**Rattus norvegicus Cd163, CD163 molecule**

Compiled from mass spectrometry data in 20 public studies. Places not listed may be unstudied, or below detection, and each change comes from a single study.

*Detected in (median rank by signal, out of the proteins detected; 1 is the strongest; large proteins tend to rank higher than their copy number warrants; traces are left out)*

• biotube graft — #140 of 1600 (1 study)
• thymus — #600 of 3800 (1 study)
• skin — #330 of 780 (1 study)
• submandibular gland — #1700 of 4700 (1 study)
• heart left ventricle — #1700 of 3400 (1 study)
• right atrium — #2400 of 5700 (1 study)
• liver — #2000 of 3700 (5 studies, 770 to 2100)
• left atrium — #2500 of 5600 (1 study)
• heart — #2400 of 4600 (3 studies, 1600 to 2500)
• right ventricle — #2900 of 5300 (1 study)
• left ventricle — #3000 of 5400 (1 study)
• skeletal muscle — #2400 of 3400 (1 study)
• lung — #4600 of 7600 (2 studies, 2500 to 6700)
• spinal cord — #4900 of 7100 (1 study)

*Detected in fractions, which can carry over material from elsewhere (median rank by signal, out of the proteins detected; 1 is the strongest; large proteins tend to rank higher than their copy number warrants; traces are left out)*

• liver, microsomes — #1300 of 5400 (1 study)

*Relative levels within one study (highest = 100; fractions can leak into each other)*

• microvascular fragment spheroids 100, angiotumoroids 8

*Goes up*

• angiotumoroids of primary rat breast tumor cells co-cultured with adipose-derived microvascular fragments in low-attachment culture vs spheroids of primary rat breast tumor cells grown in low-attachment culture; angiotumoroid (tumor cells plus microvascular fragments) vs tumor cell spheroid: quantified only in Angiotumoroid (n=4)

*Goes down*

• angiotumoroids of primary rat breast tumor cells co-cultured with adipose-derived microvascular fragments in low-attachment culture vs spheroids of rat adipose-derived microvascular fragments grown in low-attachment culture; angiotumoroid (tumor cells plus microvascular fragments) vs microvascular fragment spheroid: 12× (n=4)

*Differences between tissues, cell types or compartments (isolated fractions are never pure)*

• femoral bone tissue of rats; defect callus with scaffold vs contralateral bone, non-diabetic rats, 21 days: 1.6× lower (n=4)
• femoral bone tissue of rats; defect callus with scaffold vs contralateral bone, diabetic rats, 21 days: 1.8× lower (n=4)
• heart tissue of rats; left atrium vs left ventricle: 1.6× higher (n=3)